Drosophila melanogaster gro Protein groucho

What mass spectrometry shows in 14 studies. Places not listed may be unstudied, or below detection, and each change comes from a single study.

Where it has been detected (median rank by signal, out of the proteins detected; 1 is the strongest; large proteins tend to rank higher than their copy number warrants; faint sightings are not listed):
  preblastoderm embryo extract  rank 550 of 2500 (1 study)
  prepupa  rank 2100 of 6900 (1 study)
  embryo  rank 1000 of 1600 (1 study)
  S2R+ cells  rank 1900 of 4200 (1 study)
  larva  rank 2600 of 5100 (2 studies, 2200 to 3100)
  testis  rank 2900 of 5700 (1 study)
  head  rank 3000 of 5800 (2 studies)

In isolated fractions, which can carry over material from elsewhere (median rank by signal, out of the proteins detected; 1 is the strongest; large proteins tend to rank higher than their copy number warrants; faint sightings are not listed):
  ovarian somatic cells, chromatin  rank 150 of 690 (1 study)
  L2-4 cells, chromatin  rank 890 of 3400 (1 study)
  S2 cells, lipid droplets  rank 1100 of 4100 (1 study)
  L2-4 cells, soluble nuclear extract  rank 1100 of 3800 (1 study)

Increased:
  P. entomophila infection (6 h) vs uninfected [dissected guts of adult male Drosophila melanogaster]: 1.7x (n=5)
  P. entomophila infection (16 h) vs uninfected [dissected guts of adult male Drosophila melanogaster]: 1.7x (n=5)
  P. entomophila infection (16 h) vs uninfected [dissected guts of adult female Drosophila melanogaster]: 1.7x (n=5)

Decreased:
  Piwi knockdown vs EGFP control knockdown [chromatin-enriched fraction of Drosophila ovarian somatic cells (OSCs)]: 1.8x (n=3)

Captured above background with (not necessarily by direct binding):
  NTAP-Ph pull-down vs mock pull-down [anti-protein A pull-downs from cryo-milled Drosophila melanogaster embryos]: 2.5x (n=3)
  anti-BRP immunoprecipitation vs IgG control [immunoprecipitates from synaptosome preparations of adult Drosophila melanogaster heads]: 8.5x (n=4)